== Trypsin surface shaving of paraformaldehyde-fixed Helicobacter pylori J99: shaved versus mock-treated supernatant at 30 minutes ==

Surface shaving briefly exposes intact bacteria to trypsin so that only protein segments facing the outside are cut off and released into the supernatant, where they can be identified. Here, H. pylori J99 cells were fixed with paraformaldehyde before a 30-minute trypsin treatment, and the filtered supernatant was compared with that of fixed cells incubated with buffer alone. The approach aims to separate surface-exposed proteins, which are candidate vaccine antigens, from proteins released by cell lysis.

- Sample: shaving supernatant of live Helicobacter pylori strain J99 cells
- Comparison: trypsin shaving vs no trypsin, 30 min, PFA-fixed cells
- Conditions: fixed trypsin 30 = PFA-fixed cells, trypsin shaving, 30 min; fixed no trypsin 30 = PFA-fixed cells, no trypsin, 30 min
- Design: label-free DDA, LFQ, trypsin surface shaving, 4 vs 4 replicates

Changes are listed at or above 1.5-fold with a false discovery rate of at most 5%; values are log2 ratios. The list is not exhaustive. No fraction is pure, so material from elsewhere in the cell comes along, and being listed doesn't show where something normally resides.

Of 813 proteins tested, 198 were higher and 43 lower in “fixed trypsin 30” than in “fixed no trypsin 30”.

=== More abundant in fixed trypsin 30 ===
Gene name	Protein id	Name	Log2 ratio
ftsH	Q9ZM66	ATP-dependent zinc metalloprotease FtsH	+8.9
jhp_1054	Q9ZK87	Outer membrane protein	+7.5
babB	Q9ZJY3	Outer membrane protein-adhesin	+7.0
jhp_1103	Q9ZK39	Outer membrane function	+7.0
jhp_0173	Q9ZMP5	Putative	+6.6
tonB	Q9ZJP4	Protein TonB	+6.3
jhp_0444	Q9ZLY2	Neuraminyllactose-binding hemagglutinin	+5.7
jhp_0543	Q9ZLN5	Putative	+5.6
jhp_1356	Q9ZJF6	Putative	+5.4
hopA	Q9ZMK5	Outer membrane protein/porin	+5.3
jhp_0975	Q9ZKG1	Putative	+5.3
jhp_1355	Q9ZJF7	Motility protein	+5.2
ftsA	Q9ZKM3	Cell division protein FtsA	+4.8
frpB_3	Q9ZJA8	IRON-REGULATED OUTER MEMBRANE PROTEIN	+4.8
jhp_0718	Q9ZL62	Putative	+4.7
jhp_0237	Q9ZMI3	Outer membrane protein	+4.6
pgbA	Q9ZLW8	Plasminogen-binding protein PgbA	+4.5
babA	Q9ZKV2	Outer membrane protein-adhesin	+4.5
jhp_0418	Q9ZM06	Putative	+4.4
jhp_0501	Q9ZLS6	Putative	+4.3
lpp20	P0A0V1	LPP20 lipoprotein	+4.3
jhp_1413	Q9ZJA0	Putative	+4.3
jhp_0089	Q9ZMX6	Putative	+4.1
jhp_0775	Q9ZL07	Putative	+4.0
jhp_0649	Q9ZLD1	Outer membrane protein	+3.7
jhp_0662	Q9ZLB8	Outer membrane protein	+3.7
jhp_0552	Q9ZLM7	Putative	+3.6
jhp_1346	Q9ZJG5	Outer membrane protein	+3.6
cagE	Q9ZLT4	Type IV secretion system protein CagE	+3.6
jhp_0119	Q9ZMU8	Putative	+3.4
jhp_0212	Q9Z390	Outer membrane protein	+3.4
atpC	Q9ZK82	ATP synthase epsilon chain	+3.3
fucU	Q9ZKD7	Alpha-(1,3)-fucosyltransferase	+3.2
orf8	Q9ZLV5	Cag island protein	+3.2
jhp_0094	Q9ZMX1	Putative	+3.0
jhp_0870	Q9ZKR5	Outer membrane protein	+3.0
jhp_0438	Q9ZLY7	Outer membrane protein	+3.0
secA	Q9ZL57	Protein translocase subunit SecA	+2.9
jhp_0075	Q9ZMY7	Methyl-accepting chemotaxis protein (MCP)	+2.8
prc	Q9ZJN6	CARBOXYL-TERMINAL PROTEASE	+2.8
jhp_0095	Q9ZMX0	Methyl-accepting chemotaxis protein (MCP)	+2.7
hom	Q9ZL20	Homoserine dehydrogenase	+2.7
jhp_0126	Q9ZMU2	Putative	+2.7
deaD	Q9ZMI8	DEAD-box ATP-dependent RNA helicase RhpA	+2.6
tolB	Q9ZK86	Tol-Pal system protein TolB	+2.6
jhp_0604	Q9ZLH5	Putative	+2.4
jhp_0011	Q9ZN48	Putative	+2.4
ffh	Q9ZK62	Signal recognition particle protein	+2.4
ftsK	Q9ZM87	DNA translocase FtsK	+2.3
mutS2	Q9ZLL4	Endonuclease MutS2	+2.3
hpaA	Q9ZL47	Neuraminyllactose-binding hemagglutinin	+2.2
accD	Q9ZKQ1	Acetyl-coenzyme A carboxylase carboxyl transferase subunit beta	+2.2
cheA	Q9ZKE9	histidine kinase	+2.1
lpxD	Q9ZMN6	UDP-3-O-acylglucosamine N-acyltransferase	+2.1
ftsY	Q9ZL80	Signal recognition particle receptor FtsY	+2.1
trpS	Q9ZJX4	Tryptophan--tRNA ligase	+2.0
jhp_1053	Q9ZK88	Putative	+2.0
lon	Q9ZJL3	Lon protease	+1.9
parB	Q9ZK75	Probable chromosome-partitioning protein ParB	+1.9
rplR	Q9ZJS7	Large ribosomal subunit protein uL18	+1.8
jhp_0394	Q9ZM29	Flagellar motor switch protein FliN	+1.8
infB	Q9ZM46	Translation initiation factor IF-2	+1.8
jhp_0270	Q9ZMF0	Putative methylthiotransferase jhp_0270	+1.8
orf15	Q9ZLU9	Cag island protein	+1.7
flhA	Q9ZM40	Flagellar biosynthesis protein FlhA	+1.6
nuoB	Q9ZJW6	NADH-quinone oxidoreductase subunit B	+1.6
minD	Q9ZMA8	Septum site-determining protein MinD	+1.6
jhp_0399	Q9ZM24	TRANSCRIPTIONAL REGULATOR	+1.6
fur	Q9ZM26	Ferric uptake regulation protein	+1.6
plsX	Q9ZMN1	Phosphate acyltransferase	+1.5
gyrB	Q9ZLX3	DNA gyrase subunit B	+1.5
lepA	Q9ZM93	Elongation factor 4	+1.5
jhp_0125	Q9ZMU3	Putative	+1.5
miaB	Q9ZMG6	tRNA-2-methylthio-N(6)-dimethylallyladenosine synthase	+1.5
jhp_0609	P64664	UPF0763 protein jhp_0609	+1.4
rpsK	Q9ZJT3	Small ribosomal subunit protein uS11	+1.3
rpsB	Q9ZJ70	Small ribosomal subunit protein uS2	+1.3
cobB	Q9ZJW8	NAD-dependent protein deacylase	+1.3
accA	Q9ZLS3	Acetyl-coenzyme A carboxylase carboxyl transferase subunit alpha	+1.3
jhp_0511	Q9ZLR7	Putative	+1.3
jhp_1045	Q9ZK96	beta-lactamase	+1.3
rpsQ	P66450	Small ribosomal subunit protein uS17	+1.3
pcm	Q9ZKC2	Protein-L-isoaspartate O-methyltransferase	+1.3
rpsP	Q9ZK63	Small ribosomal subunit protein bS16	+1.3
mreB	Q9ZJL9	Cell shape-determining protein MreB	+1.2
jhp_0109	Q9ZMV6	UPF0026 protein jhp_0109	+1.2
jhp_0153	Q9ZMR5	Putative	+1.2
rnj	Q9ZJI6	Ribonuclease J	+1.2
mqo	Q9ZMY5	Malate:quinone oxidoreductase	+1.2
metK	Q9ZMN5	S-adenosylmethionine synthase	+1.2
fliI	Q9ZJJ3	Flagellum-specific ATP synthase	+1.1
jhp_0305	Q9ZMB6	Putative	+1.1
coaE	Q9ZL12	Dephospho-CoA kinase	+1.1
rpsH	P66622	Small ribosomal subunit protein uS8	+1.1
uvrA	Q9ZLD6	UvrABC system protein A	+1.1
hsdM_3	Q9ZJ91	site-specific DNA-methyltransferase (adenine-specific)	+1.1
murB	Q9ZJJ4	UDP-N-acetylenolpyruvoylglucosamine reductase	+1.1
carA	Q9ZJY9	Carbamoyl phosphate synthase small chain	+1.1
rpmA	Q9ZMD8	Large ribosomal subunit protein bL27	+1.1
hyaB	Q9ZLK4	Hydrogenase, large subunit	+1.1
nusG	Q9ZK20	Transcription termination/antitermination protein NusG	+1.1
rplP	Q9ZJS0	Large ribosomal subunit protein uL16	+1.1
jhp_0997	Q9ZKE2	Putative	+1.1
rplV	Q9ZJR8	Large ribosomal subunit protein uL22	+1.1
infA	P65109	Translation initiation factor IF-1	+1.0
nusA	Q9ZJA6	Transcription termination/antitermination protein NusA	+1.0
der	Q9ZL09	GTPase Der	+1.0
hcpC	Q9ZKB5	Putative beta-lactamase HcpC	+1.0
hcpD	Q9ZMS0	Putative beta-lactamase HcpD	+1.0
gyrA	Q9ZLD9	DNA gyrase subunit A	+1.0
mrp	Q9ZMM5	Iron-sulfur cluster carrier protein	+1.0
fliH	Q9ZM95	Flagellar assembly protein FliH	+1.0
dnaA	Q9ZJ96	Chromosomal replication initiator protein DnaA	+0.9
hup	Q9ZL08	DNA-binding protein HU	+0.9
clpX	Q9ZJL8	ATP-dependent Clp protease ATP-binding subunit ClpX	+0.9
iscS	Q9ZML2	Cysteine desulfurase IscS	+0.9
alaS	Q9ZJY5	Alanine--tRNA ligase	+0.9
rpsC	Q9ZJR9	Small ribosomal subunit protein uS3	+0.9
rplQ	Q9ZJT6	Large ribosomal subunit protein bL17	+0.9
jhp_0534	Q9ZLP4	Putative	+0.9
cheV_3	Q9ZKF0	Chemotaxis protein	+0.9
virB11_1	Q9ZLV2	Cag island protein, DNA transfer protein	+0.9
xseB	Q9ZJD7	Exodeoxyribonuclease 7 small subunit	+0.9
hslU	Q9ZLW1	ATP-dependent protease ATPase subunit HslU	+0.9
JHP1365	Q9ZJE7	site-specific DNA-methyltransferase (adenine-specific)	+0.9
fliM	Q9ZM30	Flagellar motor switch protein FliM	+0.8
rnc	Q9ZLH2	Ribonuclease 3	+0.8
dnaJ_1	Q9ZM23	Co-chaperone with DnaK	+0.8
prs	Q9ZLA1	Ribose-phosphate pyrophosphokinase	+0.8
ribD	Q9ZJB5	RIBOFLAVIN-SPECIFIC DEAMINASE	+0.8
ispG	Q9ZLL0	4-hydroxy-3-methylbut-2-en-1-yl diphosphate synthase (flavodoxin)	+0.8
rplS	Q9ZK67	Large ribosomal subunit protein bL19	+0.8
rpsJ	P66329	Small ribosomal subunit protein uS10	+0.8
rimP	Q9ZM44	Ribosome maturation factor RimP	+0.8
hsdR_2	Q9ZKZ8	Type I restriction enzyme endonuclease subunit	+0.8
ureH	Q9ZMZ8	Urease accessory protein UreH	+0.8
rpsE	P66573	Small ribosomal subunit protein uS5	+0.8
hsdM_2	Q9ZKZ6	site-specific DNA-methyltransferase (adenine-specific)	+0.8
atpA	Q9ZK79	ATP synthase subunit alpha	+0.8
nuoC	Q9ZJW5	NADH-quinone oxidoreductase	+0.8
jhp_0229	Q9ZMJ0	histidine kinase	+0.8
infC	Q9ZMV2	Translation initiation factor IF-3	+0.8
jhp_0629	Q9ZLF1	Methyltransferase	+0.7
rplU	Q9ZMD9	Large ribosomal subunit protein bL21	+0.7
jhp_0789	Q9ZKZ3	Probable ATP-binding protein YbiT	+0.7
jhp_1071	Q9ZK70	Putative	+0.7
ureF	Q9ZMZ6	Urease accessory protein UreF	+0.7
jhp_0046	Q9ZN14	TYPE II restriction enzyme	+0.7
jhp_0572	Q9ZLK7	Putative	+0.7
nuoI	Q9ZJV9	NADH-quinone oxidoreductase subunit I	+0.7
rho	Q9ZLS9	Transcription termination factor Rho	+0.7
jhp_0728	Q9ZL52	Putative	+0.7
fliE	P67709	Flagellar hook-basal body complex protein FliE	+0.7
rpoBC	Q9ZK23	Bifunctional DNA-directed RNA polymerase subunit beta-beta'	+0.7
ftsZ	Q9ZKM2	Cell division protein FtsZ	+0.6
cagA	Q9ZLT1	Cytotoxicity-associated immunodominant antigen	+0.6
ureG	Q9ZMZ7	Urease accessory protein UreG	+0.6
topA	Q9ZMV7	DNA topoisomerase 1	+0.6
glcD	Q9ZLW7	Glycolate oxidase	+0.6
tyrS	Q9ZL69	Tyrosine--tRNA ligase	+0.6

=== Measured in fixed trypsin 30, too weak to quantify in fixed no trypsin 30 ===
Symbol	Protein id	Description	Replicates detected
secD	Q9ZJ66	Protein translocase subunit SecD	4/4
orf6	Q9ZLV7	Cag island protein	4/4
jhp_0580	Q9ZLJ9	Putative	4/4
jhp_0581	Q9ZLJ8	Outer membrane protein	4/4
jhp_0233	Q9ZMI7	Putative	4/4
rlpA	Q9ZJ38	Endolytic peptidoglycan transglycosylase RlpA	4/4
jhp_1056	Q9ZK85	Putative	4/4
jhp_0169	Q9ZMP9	Putative	4/4
rny	Q9ZL83	Ribonuclease Y	4/4
jhp_1022	Q9ZKB7	Outer membrane protein	4/4
cagN	Q9ZLU0	Cag island protein	4/4
jhp_0530	Q9ZLP8	Putative	4/4
jhp_0882	Q9ZKQ3	Putative	4/4
pgbB	Q9ZKY5	Plasminogen-binding protein PgbB	4/4
jhp_0200	Q9ZML8	Transporter	4/4
jhp_0776	Q9ZL06	Putative	4/4
jhp_0320	Q9ZMA2	Putative	4/4
jhp_1383	Q9ZJC9	Putative	4/4
jhp_0969	Q9ZKG7	Uncharacterized MscS family protein jhp_0969	4/4
tonB_1	Q9ZLP9	SIDEROPHORE-MEDIATED IRON TRANSPORT PROTEIN	4/4
fixP	Q9ZMT3	Cytochrome c oxidase subunit III	4/4
virD4	Q9ZLV3	Cag island protein, DNA transfer protein	4/4
fliL	Q9ZL35	Flagellar protein FliL	4/4
jhp_1276	Q9ZJM9	Putative	4/4
motB	Q9ZL29	Motility protein B	4/4
jhp_1339	P64102	Putative biopolymer transport protein ExbD-like 2	4/4
xseA	Q9ZMH7	Exodeoxyribonuclease 7 large subunit	4/4
orf17	Q9ZLU7	Cag island protein	4/4
jhp_0136	Q9ZMT2	Putative	4/4
jhp_1372	Q9ZJE0	Putative	4/4
tatB	Q9ZM58	Sec-independent protein translocase protein TatB	4/4
dnaJ	Q9ZJQ2	Chaperone protein DnaJ	4/4
jhp_0369	Q9ZM54	Putative	4/4
amiA	Q9ZL71	N-acetylmuramoyl-L-alanine amidase	4/4
metN	Q9ZJ34	Methionine import ATP-binding protein MetN	4/4
jhp_0269	Q9ZMF1	Putative	4/4
jhp_0520	Q9ZLQ8	Putative	4/4
pflA	Q9ZJV3	FLAGELLAR FUNCTIONAL PROTEIN	4/4

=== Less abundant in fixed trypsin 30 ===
Symbol	Protein id	Protein	Log2 ratio
jhp_0556	Q9ZLM3	Vacuolating cytotoxin (VacA) paralog	-2.8
jhp_0360	Q9ZM63	Putative	-2.8
atpF	Q9ZK77	ATP synthase subunit b	-2.8
jhp_0012	Q9ZN47	Putative	-1.5
jhp_0557	Q9ZLM2	Putative	-1.5
spoT	Q9ZL68	GUANOSINE-3',5'-BIS(DIPHOSPHATE) 3'-PYROPHOSPHOHYDROLASE	-1.3
hypA	P0A0U5	Hydrogenase maturation factor HypA	-1.2
jhp_0350	Q9ZM72	Putative	-1.2
rplX	Q9ZJS3	Large ribosomal subunit protein uL24	-1.1
jhp_1014	Q9ZKC5	Putative	-1.0
def	Q9ZL51	Peptide deformylase	-1.0
hypD	Q9ZKV0	Hydrogenase expression/formation protein	-1.0
mtnN	Q9ZMY2	Aminodeoxyfutalosine nucleosidase	-1.0
mog	Q9ZL45	Molybdopterin adenylyltransferase	-0.9
rpoZ	P60326	DNA-directed RNA polymerase subunit omega	-0.9
ybgC	Q9ZLX8	Acyl-CoA thioesterase YbgC	-0.9
jhp_1385	Q7DFL8	Putative	-0.9
jhp_1051	Q9ZK90	Putative	-0.9
rpmE	P66186	Large ribosomal subunit protein bL31	-0.9
folC	Q9ZJ61	FOLYLPOLYGLUTAMATE SYNTHASE	-0.8
jhp_0628	Q9ZLF2	Putative	-0.8
jhp_0961	Q9ZKH5	Putative	-0.8
ppiA	Q9ZJH5	Peptidyl-prolyl cis-trans isomerase	-0.8
jhp_1161	Q9ZJY6	Nucleoside triphosphate pyrophosphatase	-0.7
trmB	Q9ZL96	tRNA (guanine-N(7)-)-methyltransferase	-0.7
rpsU	Q9ZLR9	Small ribosomal subunit protein bS21	-0.7
jhp_1144	Q9ZK03	Putative	-0.7
gltX1	Q9ZLZ7	Glutamate--tRNA ligase 1	-0.7
rpmC	Q9ZJS1	Large ribosomal subunit protein uL29	-0.7
fldA	Q9ZK53	Flavodoxin	-0.7
ndk	Q9ZMN4	Nucleoside diphosphate kinase	-0.7
queD	Q9ZKR8	6-carboxy-5,6,7,8-tetrahydropterin synthase	-0.7
gpt	Q9ZLA8	XANTHINE-GUANINE PHOSPHORIBOSYLTRANSFERASE	-0.6
jhp_0118	Q9ZMU9	Putative	-0.6
jhp_0447	Q9ZLX9	Uncharacterized protein jhp_0447	-0.6
czcB_1	Q9ZKN1	Cation efflux system protein	-0.6
jhp_0688	Q9ZL92	FLAGELLIN PROTEIN	-0.6
greA	P64276	Transcription elongation factor GreA	-0.6
rdxA	Q9ZKP7	Oxygen-insensitive NADPH nitroreductase	-0.6
jhp_0691	Q9ZL89	Putative	-0.6
speA	Q9ZKH4	Arginine decarboxylase	-0.6
aspA	Q9ZLI5	Aspartate ammonia-lyase	-0.6
hemN	Q9ZLH0	Oxygen-independent coproporphyrinogen III oxidase	-0.6

Among the most strongly released proteins are known outer membrane proteins and adhesins, including BabA, BabB, HopA, the iron-regulated receptor FrpB and the lipoprotein Lpp20. Several inner-membrane or envelope-spanning proteins such as FtsH, TonB and Cag secretion system components also rise, which may reflect partial permeability of fixed cells rather than true surface exposure. Release by shaving indicates accessibility to trypsin under these conditions, not a confirmed outer-surface location.